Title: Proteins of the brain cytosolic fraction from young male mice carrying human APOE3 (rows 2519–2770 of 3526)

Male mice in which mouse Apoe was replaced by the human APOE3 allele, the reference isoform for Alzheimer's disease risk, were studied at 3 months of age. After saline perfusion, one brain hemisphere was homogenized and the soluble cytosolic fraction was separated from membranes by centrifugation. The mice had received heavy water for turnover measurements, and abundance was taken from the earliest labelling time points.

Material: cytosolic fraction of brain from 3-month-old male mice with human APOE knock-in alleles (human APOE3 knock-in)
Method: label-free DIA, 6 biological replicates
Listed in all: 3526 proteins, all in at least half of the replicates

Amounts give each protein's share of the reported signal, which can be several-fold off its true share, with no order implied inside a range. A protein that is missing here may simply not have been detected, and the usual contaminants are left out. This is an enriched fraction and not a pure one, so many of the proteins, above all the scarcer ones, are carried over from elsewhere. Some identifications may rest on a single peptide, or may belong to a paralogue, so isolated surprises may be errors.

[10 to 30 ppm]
Actin-binding LIM protein 2 (Ablim2) [Q8BL65]	annotated in: cytoplasm
Long-chain-fatty-acid--CoA ligase 4 (Acsl4) [Q9QUJ7]	annotated in: mitochondrion and peroxisome
Disintegrin and metalloproteinase domain-containing protein 22 (Adam22) [Q9R1V6]	annotated in: cell membrane and cell projection
Adhesion G protein-coupled receptor L3 (Adgrl3) [Q80TS3]	annotated in: cell membrane and postsynaptic cell membrane
Aftiphilin (Aftph) [Q80WT5]	annotated in: cytoplasm and perinuclear region
Arf-GAP with GTPase, ANK repeat and PH domain-containing protein 1 (Agap1) [Q8BXK8]	annotated in: cytoplasm
Amyloid beta precursor like protein 2 (Aplp2) [Q06335]	annotated in: cell membrane and nucleus
Arfaptin-1 (Arfip1) [G5E8V9]	annotated in: Golgi
Rho GTPase-activating protein 23 (Arhgap23) [Q69ZH9]
Rho GTPase-activating protein 26 (Arhgap26) [Q6ZQ82]	annotated in: cell junction and focal adhesion
ADP-ribosylation factor-like protein 6 (Arl6) [O88848]	annotated in: cell projection and cilium membrane
Armadillo repeat-containing protein 1 (Armc1) [Q9D7A8]	annotated in: cytoplasm and mitochondrion
Autophagy-related protein 16-1 (Atg16l1) [Q8C0J2]	annotated in: cytoplasm and preautophagosomal structure membrane
Atlastin-2 (Atl2) [Q6PA06]	annotated in: endoplasmic reticulum
Atlastin-3 (Atl3) [Q91YH5]	annotated in: endoplasmic reticulum
Sodium/potassium-transporting ATPase subunit beta-3 (Atp1b3) [P97370]	annotated in: apical cell membrane and basolateral cell membrane
ATP synthase F(0) complex subunit g, mitochondrial (Atp5mg) [Q9CPQ8]	annotated in: mitochondrion
Ataxin-2 (Atxn2) [O70305]	annotated in: cytoplasm
BAG family molecular chaperone regulator 4 (Bag4) [Q8CI61]	annotated in: cytoplasm
BBSome complex member BBS1 (Bbs1) [Q3V3N7]	annotated in: cell projection and cilium membrane
2-oxoisovalerate dehydrogenase subunit beta, mitochondrial (Bckdhb) [Q6P3A8]	annotated in: mitochondrion
B-cell CLL/lymphoma 9 protein (Bcl9) [Q9D219]	annotated in: nucleus
Dual E2 ubiquitin-conjugating enzyme/E3 ubiquitin-protein ligase BIRC6 (Birc6) [O88738]	annotated in: Golgi and endosome
Bridge-like lipid transfer protein family member 3B (Bltp3b) [A2RSJ4]	annotated in: cytoplasm and cytosol
BRO1 domain-containing protein BROX (Brox) [Q8K2Q7]	annotated in: nucleus
BSD domain-containing protein 1 (Bsdc1) [Q80Y55]
Transcription factor BTF3 (Btf3) [Q64152]	annotated in: cytoplasm and nucleus
Cell adhesion molecule 2 (Cadm2) [Q8BLQ9]	annotated in: cell membrane and synapse
Calmodulin-regulated spectrin-associated protein 1 (Camsap1) [A2AHC3]	annotated in: cytoplasm and cytoskeleton
Calmodulin-regulated spectrin-associated protein 2 (Camsap2) [Q8C1B1]	annotated in: cytoplasm and cytoskeleton
Cytosolic arginine sensor for mTORC1 subunit 2 (Castor2) [Q8CAB8]	annotated in: cytoplasm and cytosol
Coiled-coil domain-containing protein 136 (Ccdc136) [Q3TVA9]	annotated in: cytoplasmic vesicle and secretory vesicle
Coiled-coil domain-containing protein 91 (Ccdc91) [Q9D8L5]	annotated in: membrane and Golgi
Vacuolar fusion protein CCZ1 homolog (Ccz1) [Q8C1Y8]	annotated in: lysosome
CD81 antigen (Cd81) [P35762]	annotated in: cell membrane and basolateral cell membrane
CDKN2A-interacting protein (Cdkn2aip) [Q8BI72]	annotated in: nucleus and nucleoplasm
CUGBP Elav-like family member 4 (Celf4) [Q7TSY6]	annotated in: nucleus and cytoplasm
Centrin-2 (Cetn2) [Q9R1K9]	annotated in: cytoplasm and cytoskeleton
Charged multivesicular body protein 3 (Chmp3) [Q9CQ10]	annotated in: cytoplasm and cytosol
Beta-chimaerin (Chn2) [Q80XD1]	annotated in: membrane
CLIP-associating protein 1 (Clasp1) [Q80TV8]	annotated in: cytoplasm and cytoskeleton
Chloride intracellular channel protein 6 (Clic6) [Q8BHB9]	annotated in: cytoplasm and cell membrane
Putative lipid scramblase CLPTM1 (Clptm1) [Q8VBZ3]	annotated in: membrane
Cap-specific mRNA (nucleoside-2'-O-)-methyltransferase 1 (Cmtr1) [Q9DBC3]	annotated in: nucleus
Connector enhancer of kinase suppressor of ras 2 (Cnksr2) [Q80YA9]	annotated in: cytoplasm and membrane
Contactin-associated protein 1 (Cntnap1) [O54991]	annotated in: membrane and cell junction
COMM domain-containing protein 7 (Commd7) [Q8BG94]	annotated in: cytoplasmic vesicle
2-methoxy-6-polyprenyl-1,4-benzoquinol methylase, mitochondrial (Coq5) [Q9CXI0]	annotated in: mitochondrion
Coronin-6 (Coro6) [Q920M5]
Cytoplasmic polyadenylation element-binding protein 3 (Cpeb3) [Q7TN99]	annotated in: cytoplasm and nucleus
Copine-5 (Cpne5) [Q8JZW4]	annotated in: perikaryon and cell projection
Palmitoyl thioesterase CPT1C (Cpt1c) [Q8BGD5]	annotated in: synapse and cell projection
Cleavage stimulation factor subunit 2 (Cstf2) [Q8BIQ5]	annotated in: nucleus
Catenin beta-1 (Ctnnb1) [Q02248]	annotated in: cytoplasm and nucleus
Procathepsin L (Ctsl) [P06797]	annotated in: lysosome and apical cell membrane
Cytoplasmic tRNA 2-thiolation protein 2 (Ctu2) [Q3U308]	annotated in: cytoplasm
Cytochrome c1, heme protein, mitochondrial (Cyc1) [Q9D0M3]	annotated in: mitochondrion
Dystroglycan 1 (Dag1) [Q62165]	annotated in: secreted and extracellular space
Small ribosomal subunit protein mS29 (Dap3) [Q9ER88]	annotated in: mitochondrion
DDB1- and CUL4-associated factor 11 (Dcaf11) [Q91VU6]
DNA fragmentation factor subunit alpha (Dffa) [O54786]	annotated in: cytoplasm
Diacylglycerol kinase epsilon (Dgke) [Q9R1C6]	annotated in: membrane and cytoplasm
Diacylglycerol kinase gamma (Dgkg) [Q91WG7]	annotated in: membrane and cytoplasm
Diacylglycerol kinase iota (Dgki) [D3YWQ0]	annotated in: cell projection and axon
ATP-dependent RNA helicase A (Dhx9) [O70133]	annotated in: nucleus and nucleoplasm
Disks large-associated protein 2 (Dlgap2) [Q8BJ42]	annotated in: cell membrane and postsynaptic density
Dystrophia myotonica WD repeat-containing protein (Dmwd) [Q08274]	annotated in: cytoplasm and nucleus
DnaJ homolog subfamily A member 4 (Dnaja4) [Q9JMC3]	annotated in: membrane
DnaJ homolog subfamily B member 11 (Dnajb11) [Q99KV1]	annotated in: endoplasmic reticulum
DnaJ homolog subfamily C member 8 (Dnajc8) [Q6NZB0]	annotated in: nucleus
Dynein axonemal light chain 1 (Dnal1) [Q05A62]	annotated in: cytoplasm and cytoskeleton
Enhancer of mRNA-decapping protein 4 (Edc4) [Q3UJB9]	annotated in: cytoplasm and p-body
EEF1A lysine methyltransferase 2 (Eef1akmt2) [Q9D853]	annotated in: cytoplasm and nucleus
Selenocysteine-specific elongation factor (Eefsec) [Q9JHW4]	annotated in: cytoplasm and nucleus
EH domain-binding protein 1 (Ehbp1) [Q69ZW3]	annotated in: cytoplasm and membrane
Eukaryotic translation initiation factor 1A, X-chromosomal (Eif1ax) [Q8BMJ3]	annotated in: cytoplasm
Elongator complex protein 4 (Elp4) [Q9ER73]	annotated in: cytoplasm and nucleus
Histone acetyltransferase p300 (Ep300) [B2RWS6]	annotated in: cytoplasm and nucleus
Protein 4.1 (Epb41) [P48193]	annotated in: nucleus and cytoplasm
Epidermal growth factor receptor kinase substrate 8-like protein 2 (Eps8l2) [Q99K30]	annotated in: cytoplasm and cell projection
Exocyst complex component 5 (Exoc5) [Q3TPX4]	annotated in: cytoplasm and midbody
Protein FAM98A (Fam98a) [Q3TJZ6]
F-box only protein 21 (Fbxo21) [Q8VDH1]
F-box only protein 3 (Fbxo3) [Q9DC63]	annotated in: nucleus
Fibrinogen beta chain (Fgb) [Q8K0E8]	annotated in: secreted
FHF complex subunit HOOK interacting protein 2A (Fhip2a) [Q8CDM8]
Protein flightless-1 homolog (Flii) [Q9JJ28]	annotated in: nucleus and cytoplasm
Formin-like protein 1 (Fmnl1) [Q9JL26]	annotated in: cytoplasm and cell membrane
Growth arrest-specific protein 7 (Gas7) [Q60780]	annotated in: cytoplasm
Transcriptional repressor p66-beta (Gatad2b) [Q8VHR5]	annotated in: nucleus and chromosome
Golgi-specific brefeldin A-resistance guanine nucleotide exchange factor 1 (Gbf1) [Q6DFZ1]	annotated in: Golgi and endoplasmic reticulum
Glycerophosphodiester phosphodiesterase 1 (Gde1) [Q9JL56]	annotated in: cell membrane and cytoplasmic vesicle membrane
FAD-linked sulfhydryl oxidase ALR (Gfer) [P56213]	annotated in: mitochondrion
Gamma-glutamylaminecyclotransferase (Ggact) [Q923B0]
Glutaminase liver isoform, mitochondrial (Gls2) [Q571F8]	annotated in: mitochondrion
Golgin subfamily A member 2 (Golga2) [Q921M4]	annotated in: Golgi and endoplasmic reticulum
Vesicle transport protein GOT1B (Golt1b) [Q9CR60]	annotated in: Golgi
Glutathione S-transferase theta-3 (Gstt3) [Q99L20]	annotated in: cytoplasm
General transcription factor IIF subunit 2 (Gtf2f2) [Q8R0A0]	annotated in: nucleus
General transcription factor II-I (Gtf2i) [Q9ESZ8]	annotated in: cytoplasm and nucleus
Hemoglobin subunit epsilon-Y2 (Hbb-y) [P02104]
Vigilin (Hdlbp) [Q8VDJ3]	annotated in: cytoplasm and nucleus
Hepatic and glial cell adhesion molecule (Hepacam) [Q640R3]	annotated in: cytoplasm and cell membrane
Beta-hexosaminidase subunit alpha (Hexa) [P29416]	annotated in: lysosome
Porphobilinogen deaminase (Hmbs) [P22907]	annotated in: cytoplasm and cytosol
High mobility group nucleosome-binding domain-containing protein 5 (Hmgn5) [Q9JL35]	annotated in: nucleus
Iron-sulfur cluster co-chaperone protein HscB (Hscb) [Q8K3A0]	annotated in: cytoplasm and mitochondrion
Intraflagellar transport protein 22 homolog (Ift22) [Q9DAI2]	annotated in: cell projection and cilium
Jupiter microtubule associated homolog 2 (Jpt2) [Q6PGH2]	annotated in: cytoplasm and nucleus
E3 ubiquitin-protein ligase KCMF1 (Kcmf1) [Q80UY2]	annotated in: cytoplasm and late endosome
Uncharacterized protein KIAA1671 (Kiaa1671) [Q8BRV5]
Kinesin-like protein KIF14 (Kif14) [L0N7N1]	annotated in: nucleus and cytoplasm
Importin subunit alpha-7 (Kpna6) [O35345]	annotated in: cytoplasm
Legumain (Lgmn) [O89017]	annotated in: lysosome
Leucyl-cystinyl aminopeptidase (Lnpep) [Q8C129]	annotated in: cell membrane and endomembrane system
Protein LSM12 (Lsm12) [Q9D0R8]	annotated in: cytoplasm
U6 snRNA-associated Sm-like protein LSm2 (Lsm2) [O35900]	annotated in: nucleus
U6 snRNA-associated Sm-like protein LSm8 (Lsm8) [Q6ZWM4]	annotated in: nucleus
Putative RNA-binding protein Luc7-like 1 (Luc7l) [Q9CYI4]
LysM and putative peptidoglycan-binding domain-containing protein 1 (Lysmd1) [Q9D0E3]
Mitogen-activated protein kinase kinase kinase kinase 5 (Map4k5) [Q8BPM2]	annotated in: cytoplasm
Methionine--tRNA ligase, mitochondrial (Mars2) [Q499X9]	annotated in: mitochondrion
Microtubule-associated serine/threonine-protein kinase 1 (Mast1) [Q9R1L5]	annotated in: cell membrane and cytoplasm
Membrane-bound acylglycerophosphatidylinositol O-acyltransferase MBOAT7 (Mboat7) [Q8CHK3]	annotated in: endoplasmic reticulum
Enoyl-[acyl-carrier-protein] reductase, mitochondrial (Mecr) [Q9DCS3]	annotated in: mitochondrion
Glutathione S-transferase 3, mitochondrial (Mgst3) [Q9CPU4]	annotated in: mitochondrion
[F-actin]-monooxygenase MICAL3 (Mical3) [Q8CJ19]	annotated in: cytoplasm and cell cortex
Ubiquitin carboxyl-terminal hydrolase MINDY-1 (Mindy1) [Q76LS9]
Protein MIX23 (Mix23) [Q8R3Q6]
Malectin (Mlec) [Q6ZQI3]	annotated in: endoplasmic reticulum
MMS19 nucleotide excision repair protein homolog (Mms19) [Q9D071]	annotated in: nucleus and cytoplasm
Small ribosomal subunit protein uS15m (Mrps15) [Q9DC71]	annotated in: mitochondrion
Small ribosomal subunit protein bS21m (Mrps21) [P58059]	annotated in: mitochondrion
Metastasis-associated protein MTA2 (Mta2) [Q9R190]	annotated in: nucleus
Myotubularin-related protein 9 (Mtmr9) [Q9Z2D0]	annotated in: cytoplasm and cell projection
N-acylneuraminate-9-phosphatase (Nanp) [Q9CPT3]
Nuclear autoantigenic sperm protein (Nasp) [Q99MD9]	annotated in: cytoplasm and nucleus
Cytoplasmic protein NCK2 (Nck2) [O55033]	annotated in: cytoplasm and endoplasmic reticulum
NK-tumor recognition protein (Nktr) [P30415]	annotated in: cell membrane
Neuroligin-3 (Nlgn3) [Q8BYM5]	annotated in: cell membrane and synapse
BOS complex subunit NOMO1 (Nomo1) [Q6GQT9]	annotated in: endoplasmic reticulum
Probable aminopeptidase NPEPL1 (Npepl1) [Q6NSR8]
Nuclear ubiquitous casein and cyclin-dependent kinase substrate 1 (Nucks1) [Q80XU3]	annotated in: nucleus and chromosome
Uridine diphosphate glucose pyrophosphatase NUDT14 (Nudt14) [Q9D142]	annotated in: cytoplasm
Protein numb homolog (Numb) [Q9QZS3]	annotated in: cell membrane and endosome membrane
Nucleoredoxin (Nxn) [P97346]	annotated in: cytoplasm and cytosol
Opioid growth factor receptor (Ogfr) [Q99PG2]	annotated in: cytoplasm and nucleus
3-oxoacyl-[acyl-carrier-protein] synthase, mitochondrial (Oxsm) [Q9D404]	annotated in: mitochondrion
Peptidyl-glycine alpha-amidating monooxygenase (Pam) [P97467]	annotated in: cytoplasmic vesicle and secretory vesicle membrane
Pantothenate kinase 2, mitochondrial (Pank2) [Q7M753]	annotated in: cytoplasm and cytosol
Purkinje cell protein 2 (Pcp2) [P12660]
[Pyruvate dehydrogenase (acetyl-transferring)] kinase isozyme 1, mitochondrial (Pdk1) [Q8BFP9]	annotated in: mitochondrion
Proenkephalin-A (Penk) [P22005]	annotated in: cytoplasmic vesicle and secretory vesicle
Phosphatase and actin regulator 4 (Phactr4) [Q501J7]	annotated in: cytoplasm and cell projection
Phosphatidylinositol 4,5-bisphosphate 3-kinase catalytic subunit alpha isoform (Pik3ca) [P42337]
Phosphatidylinositol 3-kinase regulatory subunit alpha (Pik3r1) [P26450]
Phosphatidylinositol 4-phosphate 5-kinase type-1 alpha (Pip5k1a) [P70182]	annotated in: cell membrane and cytoplasm
Pirin (Pir) [Q9D711]	annotated in: nucleus and cytoplasm
DNA-directed RNA polymerases I, II, and III subunit RPABC3 (Polr2h) [Q923G2]	annotated in: nucleus and nucleolus
Protein phosphatase 1L (Ppm1l) [Q8BHN0]	annotated in: membrane
Apoptosis-stimulating of p53 protein 1 (Ppp1r13b) [Q62415]	annotated in: cytoplasm and nucleus
Serine/threonine-protein phosphatase 4 regulatory subunit 2 (Ppp4r2) [Q0VGB7]	annotated in: cytoplasm and cytoskeleton
Phosphatidylinositol 3,4,5-trisphosphate-dependent Rac exchanger 1 protein (Prex1) [Q69ZK0]	annotated in: cytoplasm and cytosol
U4/U6 small nuclear ribonucleoprotein Prp3 (Prpf3) [Q922U1]	annotated in: nucleus
Proteasome assembly chaperone 1 (Psmg1) [Q9JK23]	annotated in: cytoplasm and endoplasmic reticulum
Polypyrimidine tract-binding protein 1 (Ptbp1) [P17225]	annotated in: nucleus
N-acetyltaurine hydrolase (Pter) [Q60866]	annotated in: cytoplasm and cytosol
Protein tyrosine phosphatase type IVA 2 (Ptp4a2) [O70274]	annotated in: cell membrane and early endosome
Purine-rich element-binding protein gamma (Purg) [Q8R4E6]	annotated in: nucleus
Pyrroline-5-carboxylate reductase 2 (Pycr2) [Q922Q4]	annotated in: cytoplasm and mitochondrion
Glutamyl-tRNA(Gln) amidotransferase subunit A, mitochondrial (Qrsl1) [Q9CZN8]	annotated in: mitochondrion
Ras-related protein Rab-35 (Rab35) [Q6PHN9]	annotated in: cell membrane and membrane
Rab-3A-interacting protein (Rab3ip) [Q68EF0]	annotated in: cytoplasm and nucleus
Ras GTPase-activating protein 3 (Rasa3) [Q60790]
RNA-binding protein 39 (Rbm39) [Q8VH51]	annotated in: nucleus
RNA-binding protein 8A (Rbm8a) [Q9CWZ3]	annotated in: nucleus and cytoplasm
RNA-binding motif protein, X chromosome (Rbmx) [Q9WV02]	annotated in: nucleus
RNA binding motif protein, X-linked-like-1 (Rbmxl1) [Q91VM5]	annotated in: nucleus
Retinol dehydrogenase 11 (Rdh11) [Q9QYF1]	annotated in: endoplasmic reticulum
Rho-related GTP-binding protein RhoQ (Rhoq) [Q8R527]	annotated in: cytoplasm and cell membrane
RAB7A-interacting MON1-CCZ1 complex subunit 1 (Rimoc1) [Q8BR90]	annotated in: cytoplasm and cytosol
Regulating synaptic membrane exocytosis protein 1 (Rims1) [Q99NE5]	annotated in: cell membrane and synapse
Ras and Rab interactor 1 (Rin1) [Q921Q7]	annotated in: cytoplasm and membrane
Rho family-interacting cell polarization regulator 1 (Ripor1) [Q68FE6]	annotated in: cytoplasm and Golgi
Retinaldehyde-binding protein 1 (Rlbp1) [Q9Z275]	annotated in: cytoplasm
Ribonuclease H2 subunit A (Rnaseh2a) [Q9CWY8]	annotated in: nucleus
E3 ubiquitin-protein ligase RNF123 (Rnf123) [Q5XPI3]	annotated in: cytoplasm
E3 ubiquitin-protein ligase BRE1A (Rnf20) [Q5DTM8]	annotated in: nucleus
Ribosomal protein eL22-like 1 (Rpl22l1) [Q9D7S7]
Large ribosomal subunit protein eL28 (Rpl28) [P41105]	annotated in: cytoplasm
Ribonucleoside-diphosphate reductase subunit M2 B (Rrm2b) [Q6PEE3]	annotated in: cytoplasm and nucleus
Serine--tRNA ligase, mitochondrial (Sars2) [Q9JJL8]	annotated in: mitochondrion
Thialysine N-epsilon-acetyltransferase (Sat2) [Q6P8J2]	annotated in: cytoplasm
Saccharopine dehydrogenase-like oxidoreductase (Sccpdh) [Q8R127]
Sec1 family domain-containing protein 1 (Scfd1) [Q8BRF7]	annotated in: cytoplasm and endoplasmic reticulum
Epimerase family protein SDR39U1 (Sdr39u1) [Q5M8N4]
Protein transport protein Sec16A (Sec16a) [E9QAT4]	annotated in: endoplasmic reticulum and Golgi
Protein transport protein Sec23B (Sec23b) [Q9D662]	annotated in: cytoplasmic vesicle and copii-coated vesicle membrane
Serpin H1 (Serpinh1) [P19324]	annotated in: endoplasmic reticulum
Neuroserpin (Serpini1) [O35684]	annotated in: secreted and cytoplasmic vesicle
SEC14 domain and spectrin repeat-containing protein 1 (Sestd1) [Q80UK0]
Splicing factor 3B subunit 1 (Sf3b1) [Q99NB9]	annotated in: nucleus
Superkiller complex protein 3 (Skic3) [F8VPK0]	annotated in: cytoplasm and nucleus
Proton myo-inositol cotransporter (Slc2a13) [Q3UHK1]	annotated in: cell membrane
Sodium-driven chloride bicarbonate exchanger (Slc4a10) [Q5DTL9]	annotated in: basolateral cell membrane and apical cell membrane
SWI/SNF-related matrix-associated actin-dependent regulator of chromatin subfamily A member 2 (Smarca2) [Q6DIC0]	annotated in: nucleus
SWI/SNF-related matrix-associated actin-dependent regulator of chromatin subfamily E member 1 (Smarce1) [O54941]	annotated in: nucleus
SNF-related serine/threonine-protein kinase (Snrk) [Q8VDU5]	annotated in: nucleus
Small nuclear ribonucleoprotein Sm D2 (Snrpd2) [P62317]	annotated in: cytoplasm and cytosol
Sorting nexin-7 (Snx7) [Q9CY18]	annotated in: early endosome membrane
Son of sevenless homolog 1 (Sos1) [Q62245]
SRC kinase signaling inhibitor 1 (Srcin1) [Q9QWI6]	annotated in: cytoplasm and cytoskeleton
Signal recognition particle 14 kDa protein (Srp14) [P16254]	annotated in: cytoplasm
Signal recognition particle subunit SRP68 (Srp68) [Q8BMA6]	annotated in: cytoplasm and nucleus
Single-stranded DNA-binding protein, mitochondrial (Ssbp1) [Q9CYR0]	annotated in: mitochondrion
Signal transducer and activator of transcription 1 (Stat1) [P42225]	annotated in: cytoplasm and nucleus
Stromal interaction molecule 1 (Stim1) [P70302]	annotated in: cell membrane and endoplasmic reticulum
Serine/threonine-protein kinase STK11 (Stk11) [Q9WTK7]	annotated in: nucleus and cytoplasm
Syntaxin-16 (Stx16) [Q8BVI5]	annotated in: Golgi
Syntaxin-binding protein 5 (Stxbp5) [Q8K400]	annotated in: cytoplasm and cell membrane
Switch-associated protein 70 (Swap70) [Q6A028]	annotated in: cytoplasm and cell membrane
TATA box-binding protein-like 1 (Tbpl1) [P62340]	annotated in: cytoplasm and nucleus
Testis development-related protein (Tdrp) [Q8C5P7]	annotated in: nucleus and cytoplasm
Threonine synthase-like 2 (Thnsl2) [Q80W22]
Rho guanine nucleotide exchange factor TIAM2 (Tiam2) [Q6ZPF3]	annotated in: cytoplasm and cell projection
Mitochondrial import inner membrane translocase subunit TIM44 (Timm44) [O35857]	annotated in: mitochondrion
Transmembrane emp24 domain-containing protein 2 (Tmed2) [Q9R0Q3]	annotated in: cytoplasmic vesicle membrane and cytoplasmic vesicle
Transmembrane protein 263 (Tmem263) [Q9DAM7]	annotated in: membrane
Thymosin beta-4 (Tmsb4x) [P20065]	annotated in: cytoplasm and cytoskeleton
Thioredoxin-related transmembrane protein 1 (Tmx1) [Q8VBT0]	annotated in: endoplasmic reticulum and mitochondrion
Trafficking protein particle complex subunit 1 (Trappc1) [Q5NCF2]	annotated in: Golgi and endoplasmic reticulum
Trafficking protein particle complex subunit 10 (Trappc10) [Q3TLI0]	annotated in: Golgi
Tripartite motif-containing protein 46 (Trim46) [Q7TNM2]	annotated in: cell projection and axon
Tuberin (Tsc2) [Q61037]	annotated in: lysosome and cytoplasm
Thiosulfate sulfurtransferase/rhodanese-like domain-containing protein 3 (Tstd3) [Q9D0B5]
Alpha-tocopherol transfer protein-like (Ttpal) [Q9D3D0]
Thioredoxin, mitochondrial (Txn2) [P97493]	annotated in: mitochondrion
NEDD8-conjugating enzyme UBE2F (Ube2f) [Q9CY34]
Ubiquitin-protein ligase E3C (Ube3c) [Q80U95]
E3 ubiquitin-protein ligase UBR1 (Ubr1) [O70481]	annotated in: cytoplasm and cytosol
E3 ubiquitin-protein ligase UBR3 (Ubr3) [Q5U430]	annotated in: membrane
UBX domain-containing protein 2B (Ubxn2b) [Q0KL01]	annotated in: nucleus and cytoplasm
Uracil phosphoribosyltransferase homolog (Uprt) [B1AVZ0]	annotated in: cytoplasm and nucleus
Ubiquitin carboxyl-terminal hydrolase 11 (Usp11) [Q99K46]	annotated in: nucleus and cytoplasm
Ubiquitin carboxyl-terminal hydrolase 24 (Usp24) [B1AY13]
Vesicle-associated membrane protein 4 (Vamp4) [O70480]	annotated in: Golgi
VPS35 endosomal protein-sorting factor-like (Vps35l) [Q8BWQ6]	annotated in: membrane and endosome
WASH complex subunit 5 (Washc5) [Q8C2E7]	annotated in: cytoplasm and cytosol
WD repeat and FYVE domain-containing protein 3 (Wdfy3) [Q6VNB8]	annotated in: nucleus and cytoplasm
WD repeat-containing protein 41 (Wdr41) [Q3UDP0]	annotated in: cytoplasm
YjeF N-terminal domain-containing protein 3 (Yjefn3) [F6W8I0]
Zinc-regulated GTPase metalloprotein activator 1 (Zng1) [Q8VEH6]	annotated in: nucleus